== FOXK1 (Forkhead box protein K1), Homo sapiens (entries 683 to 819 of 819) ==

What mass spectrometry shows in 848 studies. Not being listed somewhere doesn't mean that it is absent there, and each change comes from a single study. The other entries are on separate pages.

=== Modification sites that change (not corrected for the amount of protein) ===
  S213 phosphorylation (P85037): human T24 bladder cancer cells; hypoxia and glucose deprivation vs normoxia and glucose-replete: 1.8-fold lower (n=3)
  S213 phosphorylation (P85037): human U251 glioblastoma cells; 10 µM ALGERNON (72 h) vs untreated: 1.6-fold higher (n=4)
  S213 and/or S223 phosphorylation (P85037): human foreskin fibroblast HFF-1 cells; monkeypox virus infection (24 h) vs mock: 1.7-fold lower (n=5)
  S223 phosphorylation (P85037): human BE(2)-C MYCN-amplified neuroblastoma cells; vincristine vs untreated: 2.7-fold lower (n=3)
  S223 phosphorylation (P85037): FACS-sorted erythroid cells from in vitro differentiation of human CD34+ hematopoietic stem and progenitor cells; orthochromatic stage vs polychromatophilic stage: 4.3-fold lower (n=4)
  S223 phosphorylation (P85037): human H1944 lung adenocarcinoma cells grown after hormone deprivation; hydrocortisone (2.75 µM, 48 h) vs vehicle: 3.2-fold lower (n=3)
  S223 phosphorylation (P85037): human NCI-H358 lung cancer cells; MRTX1257 (24 h) vs DMSO: 1.4-fold lower (n=4)
  S223 phosphorylation (P85037): human HCT116 cells; Salmonella infection (30 min) vs uninfected: 2.3-fold lower (n=3)
  S223 phosphorylation (P85037): human Jurkat T cells; activation for 6 h vs unstimulated: 2-fold lower (n=3)
  S223 phosphorylation (P85037): human Jurkat T cells; activation for 18 h vs unstimulated: 1.6-fold lower (n=3)
  S223 phosphorylation (P85037): human MIA PaCa-2 pancreatic cancer cells; MRTX1257 (24 h) vs DMSO: 2.2-fold lower (n=4)
  S223 phosphorylation (P85037): human PANC-1 pancreatic carcinoma cells; vvDD-IL2 vaccinia virus infection vs mock: 2-fold lower (n=4)
  S223 phosphorylation (P85037): human pancreatic ductal adenocarcinoma cells; copanlisib (24 h) vs vehicle control (24 h): 2.6-fold lower (n=3)
  S223 phosphorylation (P85037): human pancreatic ductal adenocarcinoma cells; copanlisib plus subasumstat (24 h) vs vehicle control (24 h): 2.6-fold lower (n=3)
  S223 phosphorylation (P85037): human retinal pigment epithelial cells; USP7 inhibitor (4 h) vs untreated: 1.4-fold lower (n=2)
  S223 phosphorylation (P85037): human RPE1 epithelial cells; DYRK1B-SFB overexpression (doxycycline, 36 h) vs DYRK1B control line: 1.3-fold lower (n=2)
  S223 phosphorylation (P85037): human pluripotent stem cells differentiating into cerebral organoids; 4 days vs 0 min of differentiation: 2.8-fold higher (n=4)
  S223 phosphorylation (P85037): human pluripotent stem cells differentiating into cerebral organoids; 8 days vs 0 min of differentiation: 2.5-fold higher (n=4)
  S223 phosphorylation (P85037): human U251 glioblastoma cells; 10 µM ALGERNON (72 h) vs untreated: 1.6-fold higher (n=4)
  S239 phosphorylation (P85037): human A549 cells; HBSS starvation (1 h) vs fed DMEM: 2.3-fold lower (n=6)
  S239 phosphorylation (P85037): human OVCAR5 ovarian cancer cells; cisplatin for 24 h vs untreated, V5 control cells: 3.6-fold higher (n=4)
  S239 phosphorylation (P85037): human OVCAR5 ovarian cancer cells; cisplatin for 24 h vs untreated, V5-CT45 cells: 2.7-fold higher (n=4)
  S239 phosphorylation (P85037): human RPE1 epithelial cells; DYRK1B-SFB overexpression (doxycycline, 36 h) vs DYRK1B control line: 1.4-fold lower (n=2)
  S243 phosphorylation (P85037): human A549 cells; HBSS starvation (1 h) vs fed DMEM: 2.6-fold lower (n=6)
  S243 phosphorylation (P85037): human ACHN kidney cancer cells with RICTOR shRNA vs human ACHN kidney cancer cells with scrambled shRNA; RICTOR shRNA vs scrambled shRNA, both after ionizing irradiation: 4-fold higher (n=4)
  S243 phosphorylation (P85037): human OVCAR5 ovarian cancer cells; cisplatin for 24 h vs untreated, V5-CT45 cells: 2.6-fold higher (n=4)
  S243 phosphorylation (P85037): human pancreatic ductal adenocarcinoma cells; copanlisib plus subasumstat (24 h) vs vehicle control (24 h): 1.5-fold lower (n=3)
  S243 phosphorylation (P85037): human SW-480 colorectal adenocarcinoma cells; LB-100 (4 µM, 12 h) vs untreated: 2.7-fold lower (n=4)
  S249 phosphorylation (P85037): human HaCaT cells; 10% serum (10 min) vs untreated: 30-fold lower (n=4)
  S257 phosphorylation (P85037): human A549 cells; HBSS starvation (1 h) vs fed DMEM: 7-fold lower (n=6)
  S257 phosphorylation (P85037): human ACHN kidney cancer cells with RICTOR shRNA vs human ACHN kidney cancer cells with scrambled shRNA; RICTOR shRNA vs scrambled shRNA, both not irradiated: 5.6-fold higher (n=4)
  S257 phosphorylation (P85037): human BT-474 cells; 10% serum (10 min) vs untreated: 2.2-fold lower (n=4)
  S257 phosphorylation (P85037): human cardiac myocytes (HCM) in culture; 10% serum (10 min) vs untreated: 2.5-fold lower (n=4)
  S257 phosphorylation (P85037): human DLD-1 cells; 10% serum (10 min) vs untreated: 5.1-fold lower (n=4)
  S257 phosphorylation (P85037): human HCT116 cells; Salmonella infection for 2 h vs 30 min: 2.1-fold lower (n=3)
  S257 phosphorylation (P85037): human RPE-1 retinal pigment epithelial cells; DYRK1A(WT)-SFB overexpression vs parental: 1.3-fold higher (n=4)
  S257 phosphorylation (P85037): human RPE-1 retinal pigment epithelial cells; kinase-dead DYRK1A(K188R)-SFB vs wild-type DYRK1A-SFB overexpression: 1.3-fold lower (n=4)
  S257 phosphorylation (P85037): human skin-derived mast cells cultured from skin; SCF (8 min) vs untreated: quantified only in SCF 8 min (n=3)
  S257 phosphorylation (P85037): human skin-derived mast cells cultured from skin; SCF (30 min) vs untreated: quantified only in SCF 30 min (n=3)
  S257 phosphorylation (P85037): human skin-derived mast cells cultured from foreskin tissue; SCF (8 min) vs untreated: quantified only in SCF 8 min (n=3)
  S257 phosphorylation (P85037): human skin-derived mast cells cultured from foreskin tissue; SCF (30 min) vs untreated: quantified only in SCF 30 min (n=3)
  S257 phosphorylation (P85037): human SW-480 colorectal adenocarcinoma cells; LB-100 (4 µM, 12 h) vs untreated: 2.4-fold lower (n=4)
  S295 phosphorylation (P85037): human OVCAR5 ovarian cancer cells; cisplatin for 24 h vs untreated, V5-CT45 cells: 1.8-fold higher (n=4)
  S299 phosphorylation (P85037): human OVCAR5 ovarian cancer cells; cisplatin for 24 h vs untreated, V5-CT45 cells: 1.6-fold higher (n=4)
  S299 phosphorylation (P85037): human pluripotent stem cells differentiating into cerebral organoids; 4 days vs 0 min of differentiation: 3.3-fold higher (n=4)
  S299 phosphorylation (P85037): human pluripotent stem cells differentiating into cerebral organoids; 8 days vs 0 min of differentiation: 3.6-fold higher (n=4)
  S416 phosphorylation (P85037): human cardiac myocytes (HCM) in culture; 10% serum (10 min) vs untreated: 1.8-fold lower (n=4)
  S416 phosphorylation (P85037): FACS-sorted erythroid cells from in vitro differentiation of human CD34+ hematopoietic stem and progenitor cells; orthochromatic stage vs polychromatophilic stage: 2.8-fold lower (n=4)
  S416 phosphorylation (P85037): human MCF-7 breast cancer cells; FGF4 (1 h) vs untreated: 2.7-fold lower (n=3)
  S416 phosphorylation (P85037): human OVCAR5 ovarian cancer cells; cisplatin for 24 h vs untreated, V5 control cells: 2.6-fold higher (n=4)
  S416 phosphorylation (P85037): human RPE1 epithelial cells; DYRK1B-SFB overexpression (doxycycline, 36 h) vs DYRK1B control line: 1.5-fold higher (n=2)
  S416 phosphorylation (P85037): differentiated human SGBS adipocytes at day 12 vs human SGBS preadipocytes; differentiated adipocytes (solvent) vs preadipocytes: 1.5-fold lower (n=4)
  S416 phosphorylation (P85037): human U2OS cells; SP600125 (10 µM, 48 h) vs DMSO: 1.3-fold higher (n=3)
  S416 and/or S420 phosphorylation (P85037): human H1975 lung adenocarcinoma cells; osimertinib-resistant AZR3 vs sensitive parental, both treated with 50 nM osimertinib for 1 h: 1.9-fold lower (n=3)
  S416 and/or S420 phosphorylation (P85037): human H1975 lung adenocarcinoma cells; osimertinib-resistant AZR4 vs sensitive parental, both treated with 50 nM osimertinib for 1 h: 2.2-fold lower (n=3)
  S416 and/or S420 phosphorylation (P85037): human foreskin fibroblast HFF-1 cells; monkeypox virus infection (12 h) vs mock: 1.5-fold lower (n=5)
  S416 and/or S420 phosphorylation (P85037): human foreskin fibroblast HFF-1 cells; monkeypox virus infection (24 h) vs mock: 1.6-fold lower (n=5)
  S420 phosphorylation (P85037): FACS-sorted erythroid cells from in vitro differentiation of human CD34+ hematopoietic stem and progenitor cells; orthochromatic stage vs polychromatophilic stage: 2.8-fold lower (n=4)
  S420 phosphorylation (P85037): human HCT116 cells; Salmonella infection (2 h) vs uninfected: 1.7-fold lower (n=3)
  S420 phosphorylation (P85037): human OVCAR5 ovarian cancer cells; cisplatin for 24 h vs untreated, V5 control cells: 1.9-fold higher (n=4)
  S420 phosphorylation (P85037): differentiated human SGBS adipocytes at day 12 vs human SGBS preadipocytes; differentiated adipocytes (solvent) vs preadipocytes: 1.7-fold lower (n=4)
  S420 phosphorylation (P85037): human skin-derived mast cells cultured from skin; SCF (30 min) vs untreated: 1.6-fold lower (n=3)
  S420 phosphorylation (P85037): human skin-derived mast cells cultured from foreskin tissue; SCF (30 min) vs untreated: 1.6-fold lower (n=3)
  S420 phosphorylation (P85037): human pluripotent stem cells differentiating into cerebral organoids; 4 days vs 0 min of differentiation: 1.5-fold higher (n=4)
  S420 phosphorylation (P85037): human pluripotent stem cells differentiating into cerebral organoids; 8 days vs 0 min of differentiation: 1.4-fold higher (n=4)
  S420 phosphorylation (P85037): human SW837 colorectal cancer cells; MRTX1257 (72 h) vs DMSO: 1.5-fold higher (n=4)
  S428 phosphorylation (P85037): human cardiac myocytes (HCM) in culture; 10% serum (10 min) vs untreated: 6-fold higher (n=4)
  S428 phosphorylation (P85037): human coronary artery endothelial cells in culture; VEGFA (5 min) vs untreated: quantified only in VEGFA 5 min (n=4)
  S428 phosphorylation (P85037): human ML-1 cells; 10% serum (10 min) vs untreated: 2-fold higher (n=4)
  S428 phosphorylation (P85037): human OVCAR5 ovarian cancer cells; cisplatin for 24 h vs untreated, V5 control cells: 1.8-fold higher (n=4)
  S428 phosphorylation (P85037): human OVCAR5 ovarian cancer cells; cisplatin for 24 h vs untreated, V5-CT45 cells: 1.7-fold higher (n=4)
  S428 phosphorylation (P85037): human RPE-1 retinal pigment epithelial cells; kinase-dead DYRK1A(K188R)-SFB vs wild-type DYRK1A-SFB overexpression: 1.4-fold lower (n=4)
  S428 phosphorylation (P85037): differentiated human SGBS adipocytes at day 12; 2 µM rosiglitazone vs solvent control: 1.9-fold higher (n=4)
  S428 phosphorylation (P85037): differentiated human SGBS adipocytes at day 12 vs human SGBS preadipocytes; differentiated adipocytes (solvent) vs preadipocytes: 2-fold lower (n=4)
  S431 phosphorylation (P85037): human cardiac myocytes (HCM) in culture; 10% serum (10 min) vs untreated: 9.5-fold higher (n=4)
  S431 phosphorylation (P85037): human pancreatic ductal adenocarcinoma cells; copanlisib (24 h) vs vehicle control (24 h): 1.9-fold higher (n=3)
  S431 phosphorylation (P85037): human pancreatic ductal adenocarcinoma cells; copanlisib plus subasumstat (24 h) vs vehicle control (24 h): 1.8-fold higher (n=3)
  S431 phosphorylation (P85037): differentiated human SGBS adipocytes at day 12; 2 µM rosiglitazone vs solvent control: 1.7-fold lower (n=4)
  S441 phosphorylation (P85037): human NCI-H358 lung cancer cells; MRTX1257 (24 h) vs DMSO: 1.5-fold lower (n=4)
  S441 phosphorylation (P85037): human foreskin fibroblast HFF-1 cells; monkeypox virus infection (24 h) vs mock: 3.2-fold lower (n=5)
  S441 phosphorylation (P85037): human Jurkat T cells; activation for 15 min vs unstimulated: 1.8-fold lower (n=3)
  S441 phosphorylation (P85037): human Jurkat T cells; activation for 6 h vs unstimulated: 2.2-fold lower (n=3)
  S441 phosphorylation (P85037): human Jurkat T cells; activation for 18 h vs unstimulated: 2.1-fold lower (n=3)
  S441 phosphorylation (P85037): human OVCAR5 ovarian cancer cells; cisplatin for 24 h vs untreated, V5 control cells: 3.4-fold higher (n=4)
  S441 phosphorylation (P85037): human OVCAR5 ovarian cancer cells; cisplatin for 24 h vs untreated, V5-CT45 cells: 3.3-fold higher (n=4)
  S441 phosphorylation (P85037): human retinal pigment epithelial cells; USP7 inhibitor (2 h) vs untreated: 1.4-fold lower (n=3)
  S441 phosphorylation (P85037): human retinal pigment epithelial cells; USP7 inhibitor (4 h) vs untreated: 1.5-fold lower (n=2)
  S441 phosphorylation (P85037): differentiated human SGBS adipocytes at day 12 vs human SGBS preadipocytes; differentiated adipocytes (solvent) vs preadipocytes: 1.5-fold lower (n=4)
  S445 phosphorylation (P85037): human A549 cells; HBSS starvation (1 h) vs fed DMEM: 1.6-fold lower (n=6)
  S445 phosphorylation (P85037): human cardiac myocytes (HCM) in culture; 10% serum (10 min) vs untreated: 2-fold higher (n=4)
  S445 phosphorylation (P85037): human DLD-1 cells; 10% serum (10 min) vs untreated: 1.5-fold higher (n=4)
  S445 phosphorylation (P85037): human NCI-H358 lung cancer cells; MRTX1257 (24 h) vs DMSO: 1.9-fold lower (n=4)
  S445 phosphorylation (P85037): human foreskin fibroblast HFF-1 cells; monkeypox virus infection (24 h) vs mock: 3.2-fold lower (n=5)
  S445 phosphorylation (P85037): human OVCAR5 ovarian cancer cells; cisplatin for 24 h vs untreated, V5 control cells: 2.1-fold higher (n=4)
  S445 phosphorylation (P85037): human OVCAR5 ovarian cancer cells; cisplatin for 24 h vs untreated, V5-CT45 cells: 2.1-fold higher (n=4)
  S445 phosphorylation (P85037): human retinal pigment epithelial cells; USP7 inhibitor (4 h) vs untreated: 1.3-fold lower (n=2)
  S445 phosphorylation (P85037): human RPE-1 retinal pigment epithelial cells; DYRK1A(WT)-SFB overexpression vs parental: 1.6-fold higher (n=4)
  S445 phosphorylation (P85037): human RPE-1 retinal pigment epithelial cells; kinase-dead DYRK1A(K188R)-SFB vs wild-type DYRK1A-SFB overexpression: 1.7-fold lower (n=4)
  S445 phosphorylation (P85037): differentiated human SGBS adipocytes at day 12 vs human SGBS preadipocytes; differentiated adipocytes (solvent) vs preadipocytes: 1.5-fold lower (n=4)
  S445 phosphorylation (P85037): human skin-derived mast cells cultured from skin; SCF (8 min) vs untreated: 3.3-fold higher (n=3)
  S445 phosphorylation (P85037): human pluripotent stem cells differentiating into cerebral organoids; 4 days vs 0 min of differentiation: 1.8-fold higher (n=4)
  S445 phosphorylation (P85037): human pluripotent stem cells differentiating into cerebral organoids; 8 days vs 0 min of differentiation: 1.8-fold higher (n=4)
  S445 phosphorylation (P85037): human SW837 colorectal cancer cells; MRTX1257 (72 h) vs DMSO: 1.4-fold higher (n=4)
  S468 phosphorylation (P85037): human cardiac myocytes (HCM) in culture; 10% serum (10 min) vs untreated: 3.8-fold lower (n=4)
  S468 phosphorylation (P85037): human DLD-1 cells; 10% serum (10 min) vs untreated: 1.8-fold lower (n=4)
  S468 phosphorylation (P85037): human HepG2 cells; 10% serum (10 min) vs untreated: 1.7-fold lower (n=4)
  S468 phosphorylation (P85037): human foreskin fibroblast HFF-1 cells; monkeypox virus infection (24 h) vs mock: 1.9-fold lower (n=5)
  S468 phosphorylation (P85037): human pancreatic islets from an organ donor; GLP-1 (100 nM) vs buffer with 10 mM glucose: 5-fold lower (n=4)
  S468 and/or S472 phosphorylation (P85037): human SH-SY5Y neuroblastoma cells, serum-starved for 4 h; insulin (10 nM, 15 min) vs unstimulated: 1.5-fold lower (n=5)
  S472 phosphorylation (P85037): human cardiac myocytes (HCM) in culture; 10% serum (10 min) vs untreated: 2.8-fold higher (n=4)
  S472 phosphorylation (P85037): human foreskin fibroblast HFF-1 cells; monkeypox virus infection (24 h) vs mock: 2-fold lower (n=5)
  S472 phosphorylation (P85037): human pancreatic islets from an organ donor; semaglutide (100 nM) vs buffer with 10 mM glucose: 5.2-fold lower (n=4)
  S475 phosphorylation (P85037): human DLD-1 cells; 10% serum (10 min) vs untreated: 5.4-fold higher (n=4)
  T245 phosphorylation (P85037): human RPE1 epithelial cells; DYRK1B-SFB overexpression (doxycycline, 36 h) vs DYRK1B control line: 5.2-fold lower (n=2)
  T245 phosphorylation (P85037): human SU-DHL-4 cells; additional 10% serum (10 min) vs untreated: 310-fold lower (n=4)
  T247 phosphorylation (P85037): human OVCAR5 ovarian cancer cells; cisplatin for 24 h vs untreated, V5-CT45 cells: 11-fold lower (n=4)
  T422 phosphorylation (P85037): human DLD-1 cells; 10% serum (10 min) vs untreated: 29-fold higher (n=4)
  T422 phosphorylation (P85037): differentiated human SGBS adipocytes at day 12; 2 µM rosiglitazone vs solvent control: 1.7-fold higher (n=4)
  T436 phosphorylation (P85037): human cardiac myocytes (HCM) in culture; 10% serum (10 min) vs untreated: 1.8-fold higher (n=4)
  T436 phosphorylation (P85037): human NCI-H358 lung cancer cells; MRTX1257 (24 h) vs DMSO: 1.3-fold higher (n=4)
  T436 phosphorylation (P85037): human HCT116 cells; Salmonella infection (2 h) vs uninfected: 1.6-fold higher (n=3)
  T436 phosphorylation (P85037): human foreskin fibroblast HFF-1 cells; monkeypox virus infection (24 h) vs mock: 3.1-fold lower (n=5)
  T436 phosphorylation (P85037): human Jurkat T cells; activation for 15 min vs unstimulated: 1.7-fold lower (n=3)
  T436 phosphorylation (P85037): human Jurkat T cells; activation for 6 h vs unstimulated: 2.1-fold lower (n=3)
  T436 phosphorylation (P85037): human Jurkat T cells; activation for 18 h vs unstimulated: 1.9-fold lower (n=3)
  T436 phosphorylation (P85037): human OVCAR5 ovarian cancer cells; cisplatin for 24 h vs untreated, V5 control cells: 3.5-fold higher (n=4)
  T436 phosphorylation (P85037): human OVCAR5 ovarian cancer cells; cisplatin for 24 h vs untreated, V5-CT45 cells: 3.3-fold higher (n=4)
  T436 phosphorylation (P85037): differentiated human SGBS adipocytes at day 12 vs human SGBS preadipocytes; differentiated adipocytes (solvent) vs preadipocytes: 1.6-fold lower (n=4)
  T436 phosphorylation (P85037): human skin-derived mast cells cultured from skin; SCF (8 min) vs untreated: 1.7-fold lower (n=3)
  T436 phosphorylation (P85037): human skin-derived mast cells cultured from skin; SCF (30 min) vs untreated: 3.2-fold lower (n=3)
  T436 phosphorylation (P85037): human skin-derived mast cells cultured from foreskin tissue; SCF (8 min) vs untreated: 1.7-fold lower (n=3)
  T436 phosphorylation (P85037): human skin-derived mast cells cultured from foreskin tissue; SCF (30 min) vs untreated: 3.2-fold lower (n=3)
  T436 phosphorylation (P85037): human SW837 colorectal cancer cells; MRTX1257 (24 h) vs DMSO: 1.7-fold higher (n=4)
  T436 phosphorylation (P85037): human SW837 colorectal cancer cells; MRTX1257 (72 h) vs DMSO: 2.6-fold higher (n=4)
  T436 phosphorylation (P85037): human U251 glioblastoma cells; 10 µM L41 (72 h) vs untreated: 1.6-fold lower (n=4)
  T436 and/or S441 and/or S445 phosphorylation (P85037): human SH-SY5Y neuroblastoma cells, serum-starved for 4 h; insulin (10 nM, 15 min) vs unstimulated: 1.5-fold lower (n=5)
  Y219 phosphorylation (P85037): human retinal pigment epithelial cells; okadaic acid vs untreated: 1.3-fold lower (n=3)